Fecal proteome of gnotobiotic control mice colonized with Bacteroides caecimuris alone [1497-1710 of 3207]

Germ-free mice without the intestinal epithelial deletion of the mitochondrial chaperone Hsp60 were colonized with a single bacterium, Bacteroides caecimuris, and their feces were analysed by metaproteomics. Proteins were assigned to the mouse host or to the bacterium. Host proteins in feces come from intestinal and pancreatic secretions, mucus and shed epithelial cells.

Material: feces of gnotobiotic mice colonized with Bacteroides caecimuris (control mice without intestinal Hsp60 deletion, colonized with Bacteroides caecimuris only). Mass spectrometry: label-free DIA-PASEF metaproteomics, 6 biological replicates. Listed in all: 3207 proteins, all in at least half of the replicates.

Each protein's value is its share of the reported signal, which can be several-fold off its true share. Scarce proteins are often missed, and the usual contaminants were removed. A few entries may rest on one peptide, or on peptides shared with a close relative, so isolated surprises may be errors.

symbol,protein,matched_species,abundance (ppm)
A4V03_06910,AAA-ATPase-like domain-containing protein,Bacteroides caecimuris,66
A4V03_09515,Thiamine phosphate synthase,Bacteroides caecimuris,66
A4V03_00120,DUF5018 domain-containing protein,Bacteroides caecimuris,66
gldE,Gliding motility-associated protein GldE,Bacteroides caecimuris,66
A4V03_14185,SusF/SusE family outer membrane protein,Bacteroides caecimuris,66
A4V03_03135,Alkaline phosphatase,Bacteroides caecimuris,65
Itgb4,Integrin beta-4,Mus musculus,65
A4V03_19655,Deoxyguanosinetriphosphate triphosphohydrolase,Bacteroides caecimuris,65
Ighv1-62-3/Ighv1-72,Ig heavy chain V region 186-1,Mus musculus,65
A4V03_15565,GntR family transcriptional regulator,Bacteroides caecimuris,65
Set,Protein SET,Mus musculus,65
A4V03_01245,OmpA-like domain-containing protein,Bacteroides caecimuris,65
A4V03_14075,Transmembrane protein,Bacteroides caecimuris,65
A4V03_13925,histidine kinase,Bacteroides caecimuris,65
A4V03_08975,Penicillin-binding protein,Bacteroides caecimuris,65
Myl6,Myosin light polypeptide 6,Mus musculus,65
A4V03_05970,DUF4369 domain-containing protein,Bacteroides caecimuris,65
Ddt,D-dopachrome decarboxylase,Mus musculus,65
A4V03_11885,Cell filamentation protein Fic,Bacteroides caecimuris,65
A4V03_04495,Uncharacterized protein,Bacteroides caecimuris,65
A4V03_06385,Patatin,Bacteroides caecimuris,65
A4V03_12145,AAA family ATPase,Bacteroides caecimuris,65
A4V03_02710,Peptidase S41,Bacteroides caecimuris,64
A4V03_11505,CDP-alcohol phosphatidyltransferase,Bacteroides caecimuris,64
rho,Transcription termination factor Rho,Bacteroides caecimuris,64
ybeY,Endoribonuclease YbeY,Bacteroides caecimuris,64
A4V03_03680,ATP-dependent DNA helicase RecG,Bacteroides caecimuris,64
Gsdme,Gasdermin-E,Mus musculus,64
A4V03_11490,Integration host factor subunit beta,Bacteroides caecimuris,64
A4V03_04135,ATP-binding protein,Bacteroides caecimuris,64
smpB,SsrA-binding protein,Bacteroides caecimuris,64
A4V03_15665,RNA polymerase sigma-54 factor,Bacteroides caecimuris,64
Ddc,Aromatic-L-amino-acid decarboxylase,Mus musculus,64
lgt,Phosphatidylglycerol--prolipoprotein diacylglyceryl transferase,Bacteroides caecimuris,64
A4V03_19430,Probable cysteine desulfurase,Bacteroides caecimuris,64
A4V03_18185,RNA methyltransferase,Bacteroides caecimuris,64
Pdilt,Protein disulfide-isomerase-like protein of the testis,Mus musculus,64
A4V03_00935,histidine kinase,Bacteroides caecimuris,64
Ppia,Peptidyl-prolyl cis-trans isomerase A,Mus musculus,64
Psmb5,Proteasome subunit beta type-5,Mus musculus,64
A4V03_04510,thioredoxin-dependent peroxiredoxin,Bacteroides caecimuris,64
A4V03_18875,Rpn family recombination-promoting nuclease/putative transposase,Bacteroides caecimuris,63
Tuba4a,Tubulin alpha-4A chain,Mus musculus,63
A4V03_05700,Peptidase S41,Bacteroides caecimuris,63
rsmG,Ribosomal RNA small subunit methyltransferase G,Bacteroides caecimuris,63
A4V03_13895,Uncharacterized protein,Bacteroides caecimuris,63
A4V03_19845,Glycoside hydrolase family 127 protein,Bacteroides caecimuris,63
A4V03_07645,KAP NTPase domain-containing protein,Bacteroides caecimuris,63
A4V03_14160,Glycosyl hydrolase,Bacteroides caecimuris,63
A4V03_18745,"Alpha-1,6-mannanase",Bacteroides caecimuris,63
A4V03_07330,AraC family transcriptional regulator,Bacteroides caecimuris,63
Rai1,Retinoic acid-induced protein 1,Mus musculus,63
A4V03_01100,DNA polymerase III subunit delta,Bacteroides caecimuris,63
A4V03_15020,SusC/RagA family protein,Bacteroides caecimuris,63
A4V03_13790,Kinase,Bacteroides caecimuris,62
A4V03_03095,Periplasmic heavy metal sensor,Bacteroides caecimuris,62
A4V03_13665,Transporter,Bacteroides caecimuris,62
A4V03_02270,beta-galactosidase,Bacteroides caecimuris,62
Dsc2,Desmocollin-2,Mus musculus,62
panD,Aspartate 1-decarboxylase,Bacteroides caecimuris,62
Fat3,Protocadherin Fat 3,Mus musculus,62
dxr,1-deoxy-D-xylulose 5-phosphate reductoisomerase,Bacteroides caecimuris,62
obg,GTPase Obg,Bacteroides caecimuris,62
A4V03_04330,Outer membrane protein beta-barrel domain-containing protein,Bacteroides caecimuris,62
A4V03_13990,Uncharacterized protein,Bacteroides caecimuris,62
Flnb,Filamin-B,Mus musculus,62
A4V03_16510,L-asparaginase 2,Bacteroides caecimuris,62
Hpx,Hemopexin,Mus musculus,62
A4V03_17565,RagB/SusD family nutrient uptake outer membrane protein,Bacteroides caecimuris,61
Gna11/Gnaq,Guanine nucleotide-binding protein subunit alpha-11,Mus musculus,61
folB,"7,8-dihydroneopterin aldolase",Bacteroides caecimuris,61
Rab1a/Rab1b,Ras-related protein Rab-1A,Mus musculus,61
A4V03_08940,Response regulator transcription factor,Bacteroides caecimuris,61
A4V03_06715,Phenylacetate-coenzyme A ligase,Bacteroides caecimuris,61
A4V03_12980,Propionyl-CoA carboxylase beta chain,Bacteroides caecimuris,61
A4V03_05780,DNA mimic protein DMP19 C-terminal domain-containing protein,Bacteroides caecimuris,61
A4V03_03190,Sigma-54-dependent Fis family transcriptional regulator,Bacteroides caecimuris,61
hisD,Histidinol dehydrogenase,Bacteroides caecimuris,61
Gale,UDP-glucose 4-epimerase,Mus musculus,61
A4V03_10795,Clostripain,Bacteroides caecimuris,61
mfd,Transcription-repair-coupling factor,Bacteroides caecimuris,61
A4V03_12580,AAA family ATPase,Bacteroides caecimuris,60
A4V03_13760,Beta-phosphoglucomutase,Bacteroides caecimuris,60
mnmG,tRNA uridine 5-carboxymethylaminomethyl modification enzyme MnmG,Bacteroides caecimuris,60
A4V03_00290,MFS transporter,Bacteroides caecimuris,60
A4V03_18640,Octaprenyl-diphosphate synthase,Bacteroides caecimuris,60
A4V03_11025,DUF3127 domain-containing protein,Bacteroides caecimuris,60
A4V03_08575,Lipid kinase,Bacteroides caecimuris,60
A4V03_06620,YtxH domain-containing protein,Bacteroides caecimuris,60
A4V03_11550,Peptidoglycan hydrolase,Bacteroides caecimuris,60
A4V03_05265,Uncharacterized protein,Bacteroides caecimuris,60
A4V03_19460,Histidine kinase,Bacteroides caecimuris,60
Obp2a,Odorant-binding protein 2a,Mus musculus,59
Ttn,Titin,Mus musculus,59
A4V03_13215,DUF4493 domain-containing protein,Bacteroides caecimuris,59
Hexb,Beta-hexosaminidase subunit beta,Mus musculus,59
A4V03_12670,alpha-L-fucosidase,Bacteroides caecimuris,59
Ighv3-6,Ig heavy chain V region 3-6,Mus musculus,59
A4V03_19200,DUF4254 domain-containing protein,Bacteroides caecimuris,59
Dhrs11,Dehydrogenase/reductase SDR family member 11,Mus musculus,59
Sdhb,"Succinate dehydrogenase [ubiquinone] iron-sulfur subunit, mitochondrial",Mus musculus,59
hisA,1-(5-phosphoribosyl)-5-[(5-phosphoribosylamino)methylideneamino] imidazole-4-carboxamide isomerase,Bacteroides caecimuris,59
A4V03_02715,CMP deaminase,Bacteroides caecimuris,59
A4V03_00980,Peptidyl-prolyl cis-trans isomerase,Bacteroides caecimuris,59
A4V03_15925,Acetyltransferase,Bacteroides caecimuris,59
proC,Pyrroline-5-carboxylate reductase,Bacteroides caecimuris,59
A4V03_15890,DUF4303 domain-containing protein,Bacteroides caecimuris,59
A4V03_01030,Uncharacterized protein,Bacteroides caecimuris,58
A4V03_04815,PIN domain-containing protein,Bacteroides caecimuris,58
panC,Pantothenate synthetase,Bacteroides caecimuris,58
A4V03_06575,"Arabinan endo-1,5-alpha-L-arabinosidase",Bacteroides caecimuris,58
Rab9a,Ras-related protein Rab-9A,Mus musculus,58
A4V03_05270,Recombinase,Bacteroides caecimuris,58
A4V03_01035,Uncharacterized protein,Bacteroides caecimuris,58
Lxn,Latexin,Mus musculus,58
A4V03_00270,ISAs1 family transposase,Bacteroides caecimuris,58
Glipr1l1,GLIPR1-like protein 1,Mus musculus,58
A4V03_08810,RNA methyltransferase,Bacteroides caecimuris,58
A4V03_15505,Metallophosphatase,Bacteroides caecimuris,57
A4V03_09840,AAA family ATPase,Bacteroides caecimuris,57
A4V03_08910,TIGR02453 family protein,Bacteroides caecimuris,57
A4V03_03995,Uncharacterized protein,Bacteroides caecimuris,57
Psma3,Proteasome subunit alpha type-3,Mus musculus,57
A4V03_03285,Heparinase,Bacteroides caecimuris,57
Cd9,CD9 antigen,Mus musculus,57
Sycn,Syncollin,Mus musculus,57
A4V03_10790,Mechanosensitive ion channel family protein,Bacteroides caecimuris,57
A4V03_09430,DUF1573 domain-containing protein,Bacteroides caecimuris,57
ispD,2-C-methyl-D-erythritol 4-phosphate cytidylyltransferase,Bacteroides caecimuris,57
murG,UDP-N-acetylglucosamine--N-acetylmuramyl-(pentapeptide) pyrophosphoryl-undecaprenol N-acetylglucosamine transferase,Bacteroides caecimuris,57
Rcvrn,Recoverin,Mus musculus,57
A4V03_04735,SusC/RagA family TonB-linked outer membrane protein,Bacteroides caecimuris,56
A4V03_11360,SusC/RagA family TonB-linked outer membrane protein,Bacteroides caecimuris,56
Esyt1,Extended synaptotagmin-1,Mus musculus,56
fbp,"Fructose-1,6-bisphosphatase class 3",Bacteroides caecimuris,56
Rab7a,Ras-related protein Rab-7a,Mus musculus,56
Naga,Alpha-N-acetylgalactosaminidase,Mus musculus,56
Nbea,Neurobeachin,Mus musculus,56
Zmpste24,CAAX prenyl protease 1 homolog,Mus musculus,56
A4V03_19715,SusC/RagA family protein,Bacteroides caecimuris,56
tsaD,tRNA N6-adenosine threonylcarbamoyltransferase,Bacteroides caecimuris,56
Ermp1,Endoplasmic reticulum metallopeptidase 1,Mus musculus,56
Galm,Galactose mutarotase,Mus musculus,56
A4V03_11665,Uncharacterized protein,Bacteroides caecimuris,56
trmB,tRNA (guanine-N(7)-)-methyltransferase,Bacteroides caecimuris,56
Casp3,Caspase-3,Mus musculus,56
A4V03_20100,Uncharacterized protein,Bacteroides caecimuris,56
Prdx2,Peroxiredoxin-2,Mus musculus,56
mutS,DNA mismatch repair protein MutS,Bacteroides caecimuris,56
A4V03_16720,Uracil phosphoribosyltransferase,Bacteroides caecimuris,55
Rac1,Ras-related C3 botulinum toxin substrate 1,Mus musculus,55
Gdpd1,Lysophospholipase D GDPD1,Mus musculus,55
A4V03_09990,Aminotransferase,Bacteroides caecimuris,55
Esd,S-formylglutathione hydrolase,Mus musculus,55
Acadl,"Long-chain specific acyl-CoA dehydrogenase, mitochondrial",Mus musculus,55
tilS,tRNA(Ile)-lysidine synthase,Bacteroides caecimuris,55
Aldh1a7/Aldh1a1,"Aldehyde dehydrogenase, cytosolic 1",Mus musculus,55
Rps3,Small ribosomal subunit protein uS3,Mus musculus,55
tgt,Queuine tRNA-ribosyltransferase,Bacteroides caecimuris,55
A4V03_01075,Rod shape-determining protein MreD,Bacteroides caecimuris,55
A4V03_12625,MFS transporter,Bacteroides caecimuris,55
Cpox,"Oxygen-dependent coproporphyrinogen-III oxidase, mitochondrial",Mus musculus,55
A4V03_17835,Oxaloacetate decarboxylase,Bacteroides caecimuris,54
A4V03_19435,UPF0145 protein A4V03_19435,Bacteroides caecimuris,54
pstB,Phosphate ABC transporter ATP-binding protein,Bacteroides caecimuris,54
A4V03_12230,Type I pullulanase,Bacteroides caecimuris,54
nqrB,Na(+)-translocating NADH-quinone reductase subunit B,Bacteroides caecimuris,54
A4V03_14555,Lipoprotein,Bacteroides caecimuris,54
Slc13a2,Solute carrier family 13 member 2,Mus musculus,54
Nme2,Nucleoside diphosphate kinase B,Mus musculus,54
A4V03_10060,UvrABC system protein A,Bacteroides caecimuris,54
A4V03_04750,histidine kinase,Bacteroides caecimuris,54
A4V03_01050,Probable ATP-binding protein YbiT,Bacteroides caecimuris,54
pdxJ,Pyridoxine 5'-phosphate synthase,Bacteroides caecimuris,54
A4V03_13030,Rpn family recombination-promoting nuclease/putative transposase,Bacteroides caecimuris,54
A4V03_17330,Transcriptional regulator,Bacteroides caecimuris,54
A4V03_14605,Cofactor-independent phosphoglycerate mutase,Bacteroides caecimuris,54
A4V03_00125,RagB/SusD family nutrient uptake outer membrane protein,Bacteroides caecimuris,54
A4V03_11375,N-acetylneuraminate lyase,Bacteroides caecimuris,54
A4V03_11275,YtxH domain-containing protein,Bacteroides caecimuris,54
A4V03_01080,Penicillin-binding protein 2,Bacteroides caecimuris,54
Man2b1,Lysosomal alpha-mannosidase,Mus musculus,54
dxs,1-deoxy-D-xylulose-5-phosphate synthase,Bacteroides caecimuris,53
A4V03_15610,AAA family ATPase,Bacteroides caecimuris,53
Ceacam20,Cell adhesion molecule CEACAM20,Mus musculus,53
Itgb1,Integrin beta-1,Mus musculus,53
A4V03_02030,NADH-quinone oxidoreductase subunit L,Bacteroides caecimuris,53
Uqcrc2,"Cytochrome b-c1 complex subunit 2, mitochondrial",Mus musculus,53
A4V03_01515,Uncharacterized protein,Bacteroides caecimuris,53
Mapk6,Mitogen-activated protein kinase 6,Mus musculus,53
Ap3b2,AP-3 complex subunit beta-2,Mus musculus,53
A4V03_00800,Rpn family recombination-promoting nuclease/putative transposase,Bacteroides caecimuris,53
Abcg2,Broad substrate specificity ATP-binding cassette transporter ABCG2,Mus musculus,53
A4V03_18790,Carbohydrate kinase,Bacteroides caecimuris,53
A4V03_14885,Glycosyl hydrolase,Bacteroides caecimuris,53
Gys2,"Glycogen [starch] synthase, liver",Mus musculus,53
A4V03_12070,Sulfatase,Bacteroides caecimuris,52
A4V03_18265,Sodium-independent anion transporter,Bacteroides caecimuris,52
A4V03_11790,Uncharacterized protein,Bacteroides caecimuris,52
Gpd2,"Glycerol-3-phosphate dehydrogenase, mitochondrial",Mus musculus,52
Gusb,Beta-glucuronidase,Mus musculus,52
Tmem30b/Tmem30a,Cell cycle control protein 50B,Mus musculus,52
A4V03_01665,L-threonylcarbamoyladenylate synthase,Bacteroides caecimuris,52
Gla,Alpha-galactosidase A,Mus musculus,52
ychF,Ribosome-binding ATPase YchF,Bacteroides caecimuris,52
A4V03_12410,Carbonate dehydratase,Bacteroides caecimuris,52
A4V03_19075,SusC/RagA family TonB-linked outer membrane protein,Bacteroides caecimuris,52
Slc28a2,Sodium/nucleoside cotransporter 2,Mus musculus,52
A4V03_00985,Peptidase M16,Bacteroides caecimuris,52
A4V03_05940,Dehydrogenase,Bacteroides caecimuris,52
Dlst,"Dihydrolipoyllysine-residue succinyltransferase component of 2-oxoglutarate dehydrogenase complex, mitochondrial",Mus musculus,52
rimP,Ribosome maturation factor RimP,Bacteroides caecimuris,52
Pls1,Plastin-1,Mus musculus,52
A4V03_18120,DUF5117 domain-containing protein,Bacteroides caecimuris,52